Carboxyvinyl-carboxyphosphonate phosphorylmutase, putative (PP_1510), Pseudomonas putida [Q88MR0]

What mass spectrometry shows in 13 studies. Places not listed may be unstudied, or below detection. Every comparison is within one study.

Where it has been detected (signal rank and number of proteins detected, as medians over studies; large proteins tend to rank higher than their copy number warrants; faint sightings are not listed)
• cultured cells: rank 1100 of 2000 (13 studies, middle half 910 to 1300)

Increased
• fleQ deletion vs parent strain [engineered Pseudomonas putida KT2440 strain 2162 cells]: 1.7x (n=4)
• 24 h vs 8 h in deepwell plates [Pseudomonas putida KT2440 engineered strain 2595]: 1.7x (n=3)
• CRISPRi PP_0368+PP_0751+PP_4189 vs control strain [Pseudomonas putida KT2440 CRISPRi strains engineered for isoprenol production]: 2.8x (n=3)
• CRISPRi PP_0368+PP_0812+PP_0813+PP_0815 vs control strain [Pseudomonas putida KT2440 CRISPRi strains engineered for isoprenol production]: 2.9x (n=3)
• CRISPRi PP_0368+PP_0812+PP_0814 vs control strain [Pseudomonas putida KT2440 CRISPRi strains engineered for isoprenol production]: 2.8x (n=3)
• CRISPRi PP_0812+PP_0813+PP_4189 vs control strain [Pseudomonas putida KT2440 CRISPRi strains engineered for isoprenol production]: 2.7x (n=3)
• CRISPRi PP_0813+PP_0814+PP_0815 vs control strain [Pseudomonas putida KT2440 CRISPRi strains engineered for isoprenol production]: 3.1x (n=3)

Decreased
• L-malate added to D-alanine vs D-alanine alone [engineered Pseudomonas putida KT2440 strain grown in M9 minimal medium]: 2.6x (n=3)
• 2 g/L isoprenol vs glucose [Pseudomonas putida KT2440 wild-type cells carrying plasmid pTE518]: 2.4x (n=2)
• 50 uM PQQ vs DMSO, start-phase culture [Pseudomonas putida KT2440 cells]: 2.1x (n=4)